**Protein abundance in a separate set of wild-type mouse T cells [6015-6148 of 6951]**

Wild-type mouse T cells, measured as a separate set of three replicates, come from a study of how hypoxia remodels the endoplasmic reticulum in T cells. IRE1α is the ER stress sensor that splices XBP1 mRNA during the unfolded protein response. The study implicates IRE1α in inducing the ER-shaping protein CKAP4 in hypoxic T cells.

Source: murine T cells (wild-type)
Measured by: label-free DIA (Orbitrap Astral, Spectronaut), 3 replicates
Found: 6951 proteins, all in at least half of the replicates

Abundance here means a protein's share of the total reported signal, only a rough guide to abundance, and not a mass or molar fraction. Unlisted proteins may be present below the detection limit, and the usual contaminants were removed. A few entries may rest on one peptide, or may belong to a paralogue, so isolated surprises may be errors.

Ifrd1, Interferon-related developmental regulator 1 [P19182] | 5.8 ppm
Yod1, Ubiquitin thioesterase OTU1 [Q8CB27] | 5.8 ppm
Il2rb, Interleukin-2 receptor subunit beta [P16297] | 5.8 ppm
Bend5, BEN domain-containing protein 5 [Q8C6D4] | 5.8 ppm
Limk1, LIM domain kinase 1 [P53668] | 5.8 ppm
Pcbp3, Poly(rC)-binding protein 3 [P57722] | 5.8 ppm
Iqce, IQ domain-containing protein E [Q6PCQ0] | 5.8 ppm
Tfe3, Transcription factor E3 [Q64092] | 5.8 ppm
Guf1, Translation factor Guf1, mitochondrial [Q8C3X4] | 5.8 ppm
Crls1, Cardiolipin synthase (CMP-forming) [Q80ZM8] | 5.8 ppm
Rdh14, Retinol dehydrogenase 14 [Q9ERI6] | 5.7 ppm
Lrrc14, Leucine-rich repeat-containing protein 14 [Q8VC16] | 5.7 ppm
Tram1, Translocating chain-associated membrane protein 1 [Q91V04] | 5.7 ppm
Fggy, FGGY carbohydrate kinase domain-containing protein [A2AJL3] | 5.7 ppm
Nos2, Nitric oxide synthase, inducible [P29477] | 5.7 ppm
Lrrc8d, Volume-regulated anion channel subunit LRRC8D [Q8BGR2] | 5.7 ppm
Cep57, Centrosomal protein of 57 kDa [Q8CEE0] | 5.7 ppm
Arhgap11a, Rho GTPase-activating protein 11A [Q80Y19] | 5.7 ppm
Rbm43, RNA-binding protein 43 [Q99J64] | 5.7 ppm
Slc30a6, Zinc transporter 6 [Q8BJM5] | 5.7 ppm
Mtg1, Mitochondrial ribosome-associated GTPase 1 [Q8R2R6] | 5.7 ppm
St3gal1, CMP-N-acetylneuraminate-beta-galactosamide-alpha-2,3-sialyltransferase 1 [P54751] | 5.7 ppm
Proser1, Proline and serine-rich protein 1 [Q5PRE5] | 5.7 ppm
Mplkip, M-phase-specific PLK1-interacting protein [Q9D011] | 5.7 ppm
Abhd16a, Phosphatidylserine lipase ABHD16A [Q9Z1Q2] | 5.7 ppm
Atg13, Autophagy-related protein 13 [Q91YI1] | 5.7 ppm
Mndal, Myeloid cell nuclear differentiation antigen-like protein [D0QMC3] | 5.7 ppm
Dnajb12, DnaJ homolog subfamily B member 12 [Q9QYI4] | 5.7 ppm
Hmg20b, SWI/SNF-related matrix-associated actin-dependent regulator of chromatin subfamily E member 1-related [Q9Z104] | 5.7 ppm
Lat2, Linker for activation of T-cells family member 2 [Q9JHL0] | 5.6 ppm
Ikzf5, Zinc finger protein Pegasus [Q8BU00] | 5.6 ppm
Talpid3, Protein TALPID3 [E9PV87] | 5.6 ppm
B3glct, Beta-1,3-glucosyltransferase [Q8BHT6] | 5.6 ppm
Diaph2, Protein diaphanous homolog 2 [O70566] | 5.6 ppm
Wrap53, Telomerase Cajal body protein 1 [Q8VC51] | 5.6 ppm
Pex7, Peroxisomal targeting signal 2 receptor [P97865] | 5.6 ppm
Noa1, Nitric oxide-associated protein 1 [Q9JJG9] | 5.6 ppm
Ube2e3, Ubiquitin-conjugating enzyme E2 E3 [P52483] | 5.6 ppm
Lamc1, Laminin subunit gamma-1 [P02468] | 5.6 ppm
Armc7, Armadillo repeat-containing protein 7 [Q3UJZ3] | 5.6 ppm
Q91WD4, UPF0415 protein C7orf25 homolog | 5.6 ppm
Fxn, Frataxin, mitochondrial [O35943] | 5.6 ppm
Cdyl, Chromodomain Y-like protein [Q9WTK2] | 5.5 ppm
Cox19, Cytochrome c oxidase assembly protein COX19 [Q8K0C8] | 5.5 ppm
Tsc1, Hamartin [Q9EP53] | 5.5 ppm
Mbtd1, MBT domain-containing protein 1 [Q6P5G3] | 5.5 ppm
Zcchc2, Zinc finger CCHC domain-containing protein 2 [Q69ZB8] | 5.5 ppm
Stk11ip, Serine/threonine-protein kinase 11-interacting protein [Q3TAA7] | 5.5 ppm
Ice2, Little elongation complex subunit 2 [Q3UZ18] | 5.5 ppm
Prelid2, PRELI domain-containing protein 2 [Q0VBB0] | 5.5 ppm
Pigb, GPI alpha-1,2-mannosyltransferase 3 [Q9JJQ0] | 5.5 ppm
Gpx7, Glutathione peroxidase 7 [Q99LJ6] | 5.5 ppm
Bpgm, Bisphosphoglycerate mutase [P15327] | 5.5 ppm
Il21r, Interleukin-21 receptor [Q9JHX3] | 5.5 ppm
Lyrm9, LYR motif-containing protein 9 [Q3UN90] | 5.5 ppm
Polm, DNA-directed DNA/RNA polymerase mu [Q9JIW4] | 5.5 ppm
Wdr7, WD repeat-containing protein 7 [Q920I9] | 5.5 ppm
Lipt2, Octanoyl-[acyl-carrier-protein]:protein N-octanoyltransferase LIPT2, mitochondrial [Q9D009] | 5.5 ppm
Aktip, AKT-interacting protein [Q64362] | 5.5 ppm
Timm10b, Mitochondrial import inner membrane translocase subunit Tim10 B [Q9WV96] | 5.5 ppm
Znf771, Zinc finger protein 771 [Q8BJ90] | 5.5 ppm
Adgrg5, Adhesion G-protein coupled receptor G5 [Q3V3Z3] | 5.5 ppm
Tfpt, TCF3 fusion partner homolog [Q3U1J1] | 5.5 ppm
Rasal1, RasGAP-activating-like protein 1 [Q9Z268] | 5.5 ppm
Tfb2m, Dimethyladenosine transferase 2, mitochondrial [Q3TL26] | 5.5 ppm
Tet3, Methylcytosine dioxygenase TET3 [Q8BG87] | 5.5 ppm
Adcy7, Adenylate cyclase type 7 [P51829] | 5.4 ppm
Znf277, Zinc finger protein 277 [E9Q6D6] | 5.4 ppm
Arf2, ADP-ribosylation factor 2 [Q8BSL7] | 5.4 ppm
Cmpk2, UMP-CMP kinase 2, mitochondrial [Q3U5Q7] | 5.4 ppm
Mbip, MAP3K12-binding inhibitory protein 1 [Q99LQ1] | 5.4 ppm
Rgs1, Regulator of G-protein signaling 1 [Q9JL25] | 5.4 ppm
Dop1a, Protein DOP1A [Q8BL99] | 5.4 ppm
Wars2, Tryptophan--tRNA ligase, mitochondrial [Q9CYK1] | 5.4 ppm
Secisbp2l, Selenocysteine insertion sequence-binding protein 2-like [Q6A098] | 5.4 ppm
Q9CRW3, UPF0538 protein C2orf76 homolog | 5.4 ppm
Entpd4, Ectonucleoside triphosphate diphosphohydrolase 4 [Q9DBT4] | 5.4 ppm
Foxp4, Forkhead box protein P4 [Q9DBY0] | 5.4 ppm
Zc3h12a, Endoribonuclease ZC3H12A [Q5D1E7] | 5.4 ppm
Gemin8, Gem-associated protein 8 [Q8BHE1] | 5.4 ppm
Pik3r2, Phosphatidylinositol 3-kinase regulatory subunit beta [O08908] | 5.4 ppm
Maff, Transcription factor MafF [O54791] | 5.4 ppm
Tef, Thyrotroph embryonic factor [Q9JLC6] | 5.4 ppm
Dph3, Diphthamide biosynthesis protein 3 [Q8K0W9] | 5.4 ppm
Opa3, Optic atrophy 3 protein homolog [Q505D7] | 5.4 ppm
Entpd6, Ectonucleoside triphosphate diphosphohydrolase 6 [Q3U0P5] | 5.4 ppm
Ccdc88c, Protein Daple [Q6VGS5] | 5.4 ppm
Zzz3, ZZ-type zinc finger-containing protein 3 [Q6KAQ7] | 5.3 ppm
Dzip3, E3 ubiquitin-protein ligase DZIP3 [Q7TPV2] | 5.3 ppm
Dmac2l, ATP synthase subunit s, mitochondrial [Q9CRA7] | 5.3 ppm
Wwox, WW domain-containing oxidoreductase [Q91WL8] | 5.3 ppm
Dnajc5, DnaJ homolog subfamily C member 5 [P60904] | 5.3 ppm
Ears2, Nondiscriminating glutamyl-tRNA synthetase EARS2, mitochondrial [Q9CXJ1] | 5.3 ppm
Bcl3, B-cell lymphoma 3 protein homolog [Q9Z2F6] | 5.3 ppm
Hsd17b11, Estradiol 17-beta-dehydrogenase 11 [Q9EQ06] | 5.3 ppm
Brpf1, Peregrin [B2RRD7] | 5.3 ppm
Clec12a, C-type lectin domain family 12 member A [Q504P2] | 5.3 ppm
Adarb1, Double-stranded RNA-specific editase 1 [Q91ZS8] | 5.3 ppm
Ipo13, Importin-13 [Q8K0C1] | 5.3 ppm
Itpripl1, Inositol 1,4,5-trisphosphate receptor-interacting protein-like 1 [A2ASA8] | 5.3 ppm
Natd1, Protein NATD1 [Q9DBW3] | 5.3 ppm
Nudt7, Peroxisomal coenzyme A diphosphatase NUDT7 [Q99P30] | 5.3 ppm
R3hdm4, R3H domain-containing protein 4 [Q4VBF2] | 5.3 ppm
Srf, Serum response factor [Q9JM73] | 5.3 ppm
Mcur1, Mitochondrial calcium uniporter regulator 1 [Q9CXD6] | 5.3 ppm
Cdk10, Cyclin-dependent kinase 10 [Q3UMM4] | 5.3 ppm
Sec22a, Vesicle-trafficking protein SEC22a [Q8BH47] | 5.3 ppm
Tstd3, Thiosulfate sulfurtransferase/rhodanese-like domain-containing protein 3 [Q9D0B5] | 5.3 ppm
Inpp4a, Inositol polyphosphate-4-phosphatase type I A [Q9EPW0] | 5.3 ppm
Ercc5, DNA excision repair protein ERCC-5 [P35689] | 5.3 ppm
Pacsin3, Protein kinase C and casein kinase II substrate protein 3 [Q99JB8] | 5.3 ppm
Rab23, Ras-related protein Rab-23 [P35288] | 5.2 ppm
Gde1, Glycerophosphodiester phosphodiesterase 1 [Q9JL56] | 5.2 ppm
Rdh13, Retinol dehydrogenase 13 [Q8CEE7] | 5.2 ppm
Rbms2, RNA-binding motif, single-stranded-interacting protein 2 [Q8VC70] | 5.2 ppm
Extl3, Exostosin-like 3 [Q9WVL6] | 5.2 ppm
Pkmyt1, Membrane-associated tyrosine- and threonine-specific cdc2-inhibitory kinase [Q9ESG9] | 5.2 ppm
Leng1, Leukocyte receptor cluster member 1 homolog [Q9DB98] | 5.2 ppm
Nme6, Nucleoside diphosphate kinase 6 [O88425] | 5.2 ppm
Aasdhppt, L-aminoadipate-semialdehyde dehydrogenase-phosphopantetheinyl transferase [Q9CQF6] | 5.2 ppm
Dpp7, Dipeptidyl peptidase 2 [Q9ET22] | 5.2 ppm
Patz1, POZ (BTB) and AT hook-containing zinc finger 1 [Q5NBY9] | 5.2 ppm
Rcor3, REST corepressor 3 [Q6PGA0] | 5.2 ppm
Ormdl1, ORM1-like protein 1 [Q921I0] | 5.2 ppm
Pias4, E3 SUMO-protein ligase PIAS4 [Q9JM05] | 5.2 ppm
Foxred2, FAD-dependent oxidoreductase domain-containing protein 2 [Q3USW5] | 5.2 ppm
Cables1, CDK5 and ABL1 enzyme substrate 1 [Q9ESJ1] | 5.2 ppm
Rapgef2, Rap guanine nucleotide exchange factor 2 [Q8CHG7] | 5.2 ppm
Srr, Serine racemase [Q9QZX7] | 5.1 ppm
Mtif3, Translation initiation factor IF-3, mitochondrial [Q9CZD5] | 5.1 ppm
Znf787, Zinc finger protein 787 [Q8BIF9] | 5.1 ppm
Grn, Progranulin [P28798] | 5.1 ppm
Cnnm4, Metal transporter CNNM4 [Q69ZF7] | 5.1 ppm
Ip6k1, Inositol hexakisphosphate kinase 1 [Q6PD10] | 5.1 ppm